## sstT – Serine/threonine transporter SstT in Pseudomonas aeruginosa [Q9I273]

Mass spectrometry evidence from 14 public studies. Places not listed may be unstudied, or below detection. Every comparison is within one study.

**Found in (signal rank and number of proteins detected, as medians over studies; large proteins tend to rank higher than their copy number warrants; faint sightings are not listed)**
  cultured cells (Pseudomonas aeruginosa with Pseudomonas phage WCHPA-P1): #470 of 3400 (1 study)
  intracellular in epithelial cells (Pseudomonas aeruginosa with Homo sapiens): #1000 of 4200 (1 study)
  cultured cells: #1200 of 2800 (12 studies, middle half 1000 to 1800)
  cultured cells (Pseudomonas aeruginosa with Pseudomonas phage phiKZ): #1800 of 3000 (2 studies, 1600 to 2100)

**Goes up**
  Pseudomonas aeruginosa clinical isolate LESB58 grown in cation-adjusted Mueller-Hinton broth; carbenicillin (4 h) vs untreated 4 h control: 2.3× (n=4)

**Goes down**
  Pseudomonas aeruginosa cultured in LB medium to early stationary phase; oxaborole-resistant mutant 5 vs wild type: 1.8× (n=4)
  Pseudomonas aeruginosa cultured in LB medium to early stationary phase; oxaborole-resistant mutant 7 vs wild type: 1.5× (n=4)
  Pseudomonas aeruginosa cultured in LB medium to early stationary phase; oxaborole-resistant mutant 11 vs wild type: 1.7× (n=4)